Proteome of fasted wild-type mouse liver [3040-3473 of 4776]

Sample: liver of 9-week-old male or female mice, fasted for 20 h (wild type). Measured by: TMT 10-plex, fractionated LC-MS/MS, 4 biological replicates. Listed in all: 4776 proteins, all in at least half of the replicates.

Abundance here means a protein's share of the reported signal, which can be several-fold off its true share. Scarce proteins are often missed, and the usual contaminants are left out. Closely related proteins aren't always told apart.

Sos1 [Q62245]: 53 ppm; Atpaf1 [Q811I0]: 53 ppm; Eef1akmt1 [Q9CY45]: 53 ppm; Stx18 [Q8VDS8]: 53 ppm; Tp53bp2 [Q8CG79]: 53 ppm; Ctps1 [P70698]: 53 ppm; Slc38a4 [Q8R1S9]: 53 ppm; Mrpl46 [Q9EQI8]: 53 ppm; Vps16 [Q920Q4]: 53 ppm; Sh3gl1 [Q62419]: 53 ppm; Polr2c [P97760]: 53 ppm; B4galnt1 [Q09200]: 53 ppm; Mapk3 [Q63844]: 53 ppm; Nudt16 [Q6P3D0]: 53 ppm; Rnf20 [Q5DTM8]: 53 ppm; Mecp2 [Q9Z2D6]: 53 ppm; Zdhhc5 [Q8VDZ4]: 53 ppm.
Igkv12-46 [A0A140T8P6]: 53 ppm; Vps13d [B1ART2]: 53 ppm; Jpt2 [Q6PGH2]: 53 ppm; Rcn1 [Q05186]: 53 ppm; Inpp5b [Q8K337]: 53 ppm; Ciapin1 [Q8WTY4]: 53 ppm; Bcap29 [Q61334]: 52 ppm; Ppig [A2AR02]: 52 ppm; Cpped1 [Q8BFS6]: 52 ppm; Fetub [Q9QXC1]: 52 ppm; Pin4 [Q9CWW6]: 52 ppm; Snf8 [Q9CZ28]: 52 ppm; Ttc9c [Q810A3]: 52 ppm; Parp14 [Q2EMV9]: 52 ppm; Rtf1 [A2AQ19]: 52 ppm; Fbxo3 [Q9DC63]: 52 ppm; Sdf4 [Q61112]: 52 ppm.
Fam114a2 [Q8VE88]: 52 ppm; Tomm5 [B1AXP6]: 52 ppm; Iqgap1 [Q9JKF1]: 52 ppm; Me2 [Q99KE1]: 52 ppm; Riok3 [Q9DBU3]: 52 ppm; Gmfb [Q9CQI3]: 52 ppm; Sdf2 [Q9DCT5]: 52 ppm; Stub1 [Q9WUD1]: 52 ppm; Mrpl49 [Q9CQ40]: 52 ppm; Gimd1 [E9PW74]: 52 ppm; Rab3gap1 [Q80UJ7]: 52 ppm; Ctss [O70370]: 52 ppm; Aifm2 [Q8BUE4]: 51 ppm; Arpin [Q9D0A3]: 51 ppm; Rex1bd [Q9CYZ6]: 51 ppm; Yy1 [Q00899]: 51 ppm; Cpsf7 [Q8BTV2]: 51 ppm.
Gsk3a [Q2NL51]: 51 ppm; Bola3 [Q8CEI1]: 51 ppm; Supv3l1 [Q80YD1]: 51 ppm; Rae1 [Q8C570]: 51 ppm; Dtd1 [Q9DD18]: 51 ppm; Faf1 [P54731]: 51 ppm; Prkcb [P68404]: 51 ppm; Pqbp1 [Q91VJ5]: 51 ppm; Igkv5-39 [A0A075B5M7]: 51 ppm; Ube4b [Q9ES00]: 51 ppm; Atp6v1g1 [Q9CR51]: 51 ppm; Ccdc90b [Q8C3X2]: 51 ppm; Cwc15 [Q9JHS9]: 51 ppm; Pithd1 [Q8BWR2]: 51 ppm; Sh2b1 [Q91ZM2]: 51 ppm; Rock2 [P70336]: 51 ppm; Surf1 [P09925]: 51 ppm.
Plod1 [Q9R0E2]: 51 ppm; Prmt5 [Q8CIG8]: 51 ppm; Dock1 [Q8BUR4]: 50 ppm; Prox1 [P48437]: 50 ppm; Ncbp2 [Q9CQ49]: 50 ppm; Hspa13 [Q8BM72]: 50 ppm; Supt4h1a [P63271]: 50 ppm; Carm1 [Q9WVG6]: 50 ppm; Wdr37 [Q8CBE3]: 50 ppm; Mtmr6 [Q8VE11]: 50 ppm; Ehd2 [Q8BH64]: 50 ppm; Poldip3 [Q8BG81]: 50 ppm; Mrpl55 [Q9CZ83]: 50 ppm; Hpcal1 [P62748]: 50 ppm; Bid [P70444]: 50 ppm; Slc10a1 [O08705]: 50 ppm; Rab9a [Q9R0M6]: 50 ppm.
Mrpl47 [Q8K2Y7]: 50 ppm; Arl1 [P61211]: 50 ppm; Defa20 [Q45VN2]: 50 ppm; Celf2 [Q9Z0H4]: 50 ppm; Tbc1d17 [Q8BYH7]: 50 ppm; Mtfp1 [Q9CRB8]: 50 ppm; Tm9sf3 [Q9ET30]: 50 ppm; Cd5l [Q9QWK4]: 50 ppm; Osbpl8 [B9EJ86]: 50 ppm; Itprid2 [Q922B9]: 50 ppm; Gnaq [P21279]: 50 ppm; Dcaf6 [Q9DC22]: 50 ppm; Pgrmc2 [Q80UU9]: 50 ppm; Dpy19l1 [A6X919]: 50 ppm; Tra2a [Q6PFR5]: 50 ppm; Ankrd28 [Q505D1]: 49 ppm; Cops6 [O88545]: 49 ppm.
Itm2b [O89051]: 49 ppm; Trip4 [Q9QXN3]: 49 ppm; Tollip [Q9QZ06]: 49 ppm; Cpsf1 [Q9EPU4]: 49 ppm; Ell [O08856]: 49 ppm; Arap1 [Q4LDD4]: 49 ppm; Efr3a [Q8BG67]: 49 ppm; Dynlrb1 [P62627]: 49 ppm; Stambp [Q9CQ26]: 49 ppm; Ilvbl [Q8BU33]: 49 ppm; Lpgat1 [Q91YX5]: 49 ppm; Ighv1-26 [A0A075B5V0]: 49 ppm; Uqcc3 [Q8K2T4]: 49 ppm; Serhl [Q9EPB5]: 49 ppm; Fads6 [Q80UG1]: 49 ppm; Pum1 [Q80U78]: 49 ppm; Ap3m1 [Q9JKC8]: 49 ppm.
Rpap3 [Q9D706]: 49 ppm; Sympk [Q80X82]: 49 ppm; Saa4 [P31532]: 49 ppm; Sdr39u1 [Q5M8N4]: 49 ppm; Gnl1 [P36916]: 49 ppm; Cd81 [P35762]: 49 ppm; Dync1li2 [Q6PDL0]: 49 ppm; Fam98b [Q80VD1]: 49 ppm; Gtf2f2 [Q8R0A0]: 49 ppm; Cox19 [Q8K0C8]: 49 ppm; Gfra1 [P97785]: 49 ppm; Dhcr24 [Q8VCH6]: 48 ppm; Snrpb2 [Q9CQI7]: 48 ppm; Tk2 [Q9R088]: 48 ppm; Mrpl15 [Q9CPR5]: 48 ppm; Rpl35 [Q6ZWV7]: 48 ppm; Ube2d3 [P61079]: 48 ppm.
Pomp [Q9CQT5]: 48 ppm; Galns [Q571E4]: 48 ppm; Trmt112 [Q9DCG9]: 48 ppm; Col6a6 [Q8C6K9]: 48 ppm; Nudt8 [Q9CR24]: 48 ppm; Cdo1 [P60334]: 48 ppm; Sar1a [P36536]: 48 ppm; Add3 [Q9QYB5]: 48 ppm; Mon2 [Q80TL7]: 48 ppm; Dag1 [Q62165]: 48 ppm; Ube2o [Q6ZPJ3]: 48 ppm; Pds5b [Q4VA53]: 48 ppm; Sgk2 [Q9QZS5]: 48 ppm; Cxadr [P97792]: 48 ppm; Dnph1 [Q80VJ3]: 48 ppm; Ppp2r5d [Q7TNL5]: 48 ppm; Hnrnpdl [Q9Z130]: 48 ppm.
Srek1 [Q8BZX4]: 48 ppm; Q9D7E4 (UPF0449 protein C19orf25 homolog): 48 ppm; Rpl22l1 [Q9D7S7]: 48 ppm; Bcl2l1 [Q64373]: 48 ppm; Itpr2 [Q9Z329]: 47 ppm; H1-5 [P43276]: 47 ppm; Ctif [Q6PEE2]: 47 ppm; Gabpa [Q00422]: 47 ppm; Eif3m [Q99JX4]: 47 ppm; Rbpms [Q9WVB0]: 47 ppm; Abhd6 [Q8R2Y0]: 47 ppm; Peak1 [Q69Z38]: 47 ppm; Galnt2 [Q6PB93]: 47 ppm; Mtfr1l [Q9CWE0]: 47 ppm; Usp16 [Q99LG0]: 47 ppm; Inhbc [P55104]: 47 ppm; Adck5 [Q80V03]: 47 ppm.
Msrb1 [Q9JLC3]: 47 ppm; Use1 [Q9CQ56]: 47 ppm; Pttg1ip [Q8R143]: 47 ppm; Cpsf2 [O35218]: 47 ppm; Nudt14 [Q9D142]: 47 ppm; Lancl1 [O89112]: 47 ppm; Pdp2 [Q504M2]: 47 ppm; Apoc3 [P33622]: 47 ppm; Vwf [Q8CIZ8]: 47 ppm; Arih1 [Q9Z1K5]: 47 ppm; Cul4b [A2A432]: 47 ppm; Atp6v1d [P57746]: 47 ppm; Mkrn2 [Q9ERV1]: 47 ppm; Polr2h [Q923G2]: 47 ppm; Sco2 [Q8VCL2]: 47 ppm; Map2k4 [P47809]: 47 ppm; Xaf1 [Q5NBU8]: 46 ppm.
Yipf5 [Q9EQQ2]: 46 ppm; Pptc7 [Q6NVE9]: 46 ppm; Zmiz1 [Q6P1E1]: 46 ppm; Slc33a1 [Q99J27]: 46 ppm; Kif3c [O35066]: 46 ppm; Chtop [Q9CY57]: 46 ppm; Gatd1 [Q8BFQ8]: 46 ppm; Lamtor2 [Q9JHS3]: 46 ppm; Rpain [Q9CWY9]: 46 ppm; Slc25a51 [Q5HZI9]: 46 ppm; Chac2 [Q9CQG1]: 46 ppm; Commd8 [Q9CZG3]: 46 ppm; Nanp [Q9CPT3]: 46 ppm; Phldb2 [Q8K1N2]: 46 ppm; Cebpb [P28033]: 46 ppm; B4galt1 [P15535]: 46 ppm; Tbcc [Q8VCN9]: 46 ppm.
Pon2 [Q62086]: 46 ppm; Rbms1 [Q91W59]: 46 ppm; Ddah2 [Q99LD8]: 46 ppm; Patj [Q63ZW7]: 46 ppm; Cpsf3 [Q9QXK7]: 46 ppm; Irgq [Q8VIM9]: 46 ppm; Glyr1 [Q922P9]: 46 ppm; Slc22a30 [Q96LX3]: 46 ppm; Qsox1 [Q8BND5]: 45 ppm; Adam10 [O35598]: 45 ppm; Foxk1 [P42128]: 45 ppm; Ppil1 [Q9D0W5]: 45 ppm; Slc25a4 [P48962]: 45 ppm; Micos13 [Q8R404]: 45 ppm; Ctso [Q8BM88]: 45 ppm; Gbp2 [Q9Z0E6]: 45 ppm; Rnf181 [Q9CY62]: 45 ppm.
Tex264 [E9Q137]: 45 ppm; Bcs1l [Q9CZP5]: 45 ppm; Znrf2 [Q71FD5]: 45 ppm; Gimap8 [Q75N62]: 45 ppm; Gdap2 [Q9DBL2]: 45 ppm; Ncor1 [Q60974]: 45 ppm; Sdr42e1 [Q9D665]: 45 ppm; Zyx [Q62523]: 45 ppm; Tmem33 [Q9CR67]: 45 ppm; Ilf2 [Q9CXY6]: 45 ppm; Hs1bp3 [Q3TC93]: 45 ppm; Ubtf [P25976]: 45 ppm; Pes1 [Q9EQ61]: 45 ppm; Inpp1 [P49442]: 45 ppm; Ubp1 [Q811S7]: 45 ppm; Eif2b1 [Q99LC8]: 45 ppm; Slc6a12 [P31651]: 45 ppm.
Hdac2 [P70288]: 45 ppm; Naa25 [Q8BWZ3]: 45 ppm; Isyna1 [Q9JHU9]: 45 ppm; Hmgn2 [P09602]: 45 ppm; Pla2g15 [Q8VEB4]: 45 ppm; Mospd2 [Q9CWP6]: 45 ppm; Golga7 [Q91W53]: 45 ppm; Daam1 [Q8BPM0]: 45 ppm; Arhgap1 [Q5FWK3]: 45 ppm; Vps25 [Q9CQ80]: 45 ppm; Abcg8 [Q9DBM0]: 45 ppm; Shoc2 [O88520]: 45 ppm; Tfip11 [Q9ERA6]: 45 ppm; Mcc [E9PWI3]: 44 ppm; Pfdn4 [Q3UWL8]: 44 ppm; Trappc6b [Q9D289]: 44 ppm; Engase [Q8BX80]: 44 ppm.
Rcn2 [Q8BP92]: 44 ppm; Sun2 [Q8BJS4]: 44 ppm; Znf330 [Q922H9]: 44 ppm; Ptdss1 [Q99LH2]: 44 ppm; Orm1 [Q60590]: 44 ppm; Nup88 [Q8CEC0]: 44 ppm; Sigmar1 [O55242]: 44 ppm; Gpaa1 [Q9WTK3]: 44 ppm; Mob4 [Q6PEB6]: 44 ppm; Ckb [Q04447]: 44 ppm; Hacd2 [Q9D3B1]: 44 ppm; Mrps28 [Q9CY16]: 44 ppm; Nek9 [Q8K1R7]: 44 ppm; Dnajb2 [Q9QYI5]: 44 ppm; Ncbp1 [Q3UYV9]: 44 ppm; Oard1 [Q8R5F3]: 44 ppm; H1-1 [P43275]: 44 ppm.
Bccip [Q9CWI3]: 44 ppm; Mroh1 [E0CZ22]: 44 ppm; Prpf38b [Q80SY5]: 44 ppm; Map2k1 [P31938]: 44 ppm; Safb2 [Q80YR5]: 44 ppm; Txndc17 [Q9CQM5]: 44 ppm; Trmt2a [Q8BNV1]: 43 ppm; Lyrm4 [Q8K215]: 43 ppm; Snapin [Q9Z266]: 43 ppm; Wdr11 [Q8K1X1]: 43 ppm; Yap1 [P46938]: 43 ppm; Pla2g6 [P97819]: 43 ppm; Hdac10 [Q6P3E7]: 43 ppm; Masp1 [P98064]: 43 ppm; Ap3d1 [O54774]: 43 ppm; Strn3 [Q9ERG2]: 43 ppm; Nr3c1 [P06537]: 43 ppm.
Szrd1 [Q6NXN1]: 43 ppm; Igkv8-30 [A0A140T8M3]: 43 ppm; Aak1 [Q3UHJ0]: 43 ppm; Csnk2a2 [O54833]: 43 ppm; Itgb2 [P11835]: 43 ppm; Tubb6 [Q922F4]: 43 ppm; Itch [Q8C863]: 43 ppm; Unc119b [Q8C4B4]: 43 ppm; Rad23a [P54726]: 43 ppm; Akr1b8 [P45377]: 43 ppm; Epb42 [P49222]: 43 ppm; Wdr77 [Q99J09]: 43 ppm; Cr1l [Q64735]: 43 ppm; Mrpl32 [Q9DCI9]: 43 ppm; Denr [Q9CQJ6]: 43 ppm; Herpud1 [Q9JJK5]: 43 ppm; Pars2 [Q8CFI5]: 43 ppm.
Slc39a14 [Q75N73]: 43 ppm; Smap2 [Q7TN29]: 43 ppm; Dst [Q91ZU6]: 43 ppm; Synrg [Q5SV85]: 43 ppm; Ngp [O08692]: 43 ppm; Dhrs3 [O88876]: 43 ppm; Hk1 [P17710]: 43 ppm; Gng5 [Q80SZ7]: 43 ppm; Slain2 [Q8CI08]: 43 ppm; Rala [P63321]: 43 ppm; Pnkd [Q69ZP3]: 42 ppm; Zc3h4 [Q6ZPZ3]: 42 ppm; Mvd [Q99JF5]: 42 ppm; Kgd4 [Q9CQX8]: 42 ppm; Retreg3 [Q9CQV4]: 42 ppm; Psmg1 [Q9JK23]: 42 ppm; Chchd1 [Q9CQA6]: 42 ppm.
Lyrm7 [Q9DA03]: 42 ppm; Arid1b [E9Q4N7]: 42 ppm; Zfp36l1 [P23950]: 42 ppm; Srxn1 [Q9D975]: 42 ppm; Bmp2k [Q91Z96]: 42 ppm; Dr1 [Q91WV0]: 42 ppm; Dhx16 [G3X8X0]: 42 ppm; Dpt [Q9QZZ6]: 42 ppm; Ddhd2 [Q80Y98]: 42 ppm; Atp9b [P98195]: 42 ppm; Eipr1 [Q8K0G5]: 42 ppm; Slco1a4 [Q9EP96]: 42 ppm; Pdzd11 [Q9CZG9]: 42 ppm; Fbln5 [Q9WVH9]: 42 ppm; Chid1 [Q922Q9]: 42 ppm; Mtmr1 [Q9Z2C4]: 42 ppm; Esam [Q925F2]: 42 ppm.
Ppt2 [O35448]: 42 ppm; Chchd6 [Q91VN4]: 42 ppm; Hbb-b1 [P02088]: 42 ppm; Ssu72 [Q9CY97]: 42 ppm; Lancl2 [Q9JJK2]: 41 ppm; Mrpl16 [Q99N93]: 41 ppm; Fadd [Q61160]: 41 ppm; Cdkn1b [P46414]: 41 ppm; Acat2 [Q8CAY6]: 41 ppm; Nfkbia [Q9Z1E3]: 41 ppm; Cbr3 [Q8K354]: 41 ppm; Chchd7 [Q8K2Q5]: 41 ppm; Snx18 [Q91ZR2]: 41 ppm; Ankhd1 [E9PUR0]: 41 ppm; Crp [P14847]: 41 ppm; Vma22 [Q8VE99]: 41 ppm; Fmr1 [P35922]: 41 ppm.
Ndufaf7 [Q9CWG8]: 41 ppm; Dusp23 [Q6NT99]: 41 ppm; Acot10 [Q32MW3]: 41 ppm; Fen1 [P39749]: 41 ppm; Tmem11 [Q8BK08]: 41 ppm; Bag5 [Q8CI32]: 41 ppm; Mgat1 [P27808]: 41 ppm; Ankrd17 [Q99NH0]: 41 ppm; Ppp2r5e [Q61151]: 41 ppm; Trmt5 [Q9D0C4]: 41 ppm; C9 [P06683]: 40 ppm; Lzic [Q8K3C3]: 40 ppm; Isca1 [Q9D924]: 40 ppm; Rbx1 [P62878]: 40 ppm; Zfand1 [Q8BFR6]: 40 ppm; Ralgapa2 [A3KGS3]: 40 ppm; Pgpep1 [Q9ESW8]: 40 ppm.
Cggbp1 [Q8BHG9]: 40 ppm; Cog6 [Q8R3I3]: 40 ppm; Akap9 [Q70FJ1]: 40 ppm; Pkn1 [P70268]: 40 ppm; Itga9 [B8JK39]: 40 ppm; Hmga1 [P17095]: 40 ppm; Samd9l [Q69Z37]: 40 ppm; Igfbp7 [Q61581]: 40 ppm; Ubr5 [Q80TP3]: 40 ppm; Tuba1c [P68373]: 40 ppm; Exoc3 [Q6KAR6]: 40 ppm; Sult3a1 [O35403]: 40 ppm; Tbc1d5 [Q80XQ2]: 40 ppm; Triobp [Q99KW3]: 40 ppm; Mgat2 [Q921V5]: 40 ppm; Cdc40 [Q9DC48]: 40 ppm; Mrpl54 [Q9CPW3]: 40 ppm.
Dennd1a [Q8K382]: 40 ppm; Diaph2 [O70566]: 39 ppm; Ddx49 [Q4FZF3]: 39 ppm; Cyp4f15 [Q99N18]: 39 ppm; Adgrl2 [Q8JZZ7]: 39 ppm; Fbxl20 [Q9CZV8]: 39 ppm; Thtpa [Q8JZL3]: 39 ppm; Ubxn7 [Q6P5G6]: 39 ppm; Tbce [Q8CIV8]: 39 ppm; Ahctf1 [Q8CJF7]: 39 ppm; Mta1 [Q8K4B0]: 39 ppm; P2rx4 [Q9JJX6]: 39 ppm; Fam210b [Q9D8B6]: 39 ppm; Mrpl42 [Q9CPV3]: 39 ppm; Masp2 [Q91WP0]: 39 ppm; Mdp1 [Q9D967]: 39 ppm; Lyve1 [Q8BHC0]: 39 ppm.
Nfu1 [Q9QZ23]: 39 ppm; Clca3a1 [Q9QX15]: 39 ppm; Aamdc [Q8R0P4]: 39 ppm; Atp6v1f [Q9D1K2]: 39 ppm; Paip1 [Q8VE62]: 39 ppm; Jchain [P01592]: 39 ppm; H2bc21 [Q64524]: 39 ppm; Tgoln1 [Q62313]: 39 ppm; Ppil2 [Q9D787]: 39 ppm; Bin1 [O08539]: 39 ppm; Ldah [Q8BVA5]: 39 ppm; Acbd6 [Q9D061]: 39 ppm; Clasp1 [Q80TV8]: 39 ppm; Secisbp2l [Q6A098]: 38 ppm; Alkbh3 [Q8K1E6]: 38 ppm; Cdc73 [Q8JZM7]: 38 ppm; Tradd [Q3U0V2]: 38 ppm.
Cog7 [Q3UM29]: 38 ppm; Ppil4 [Q9CXG3]: 38 ppm; Pnpla7 [A2AJ88]: 38 ppm; Aven [Q9D9K3]: 38 ppm; Syap1 [Q9D5V6]: 38 ppm; Naa50 [Q6PGB6]: 38 ppm; Ighg1 [P01869]: 38 ppm; Vps51 [Q3UVL4]: 38 ppm; Snrpd1 [P62315]: 38 ppm.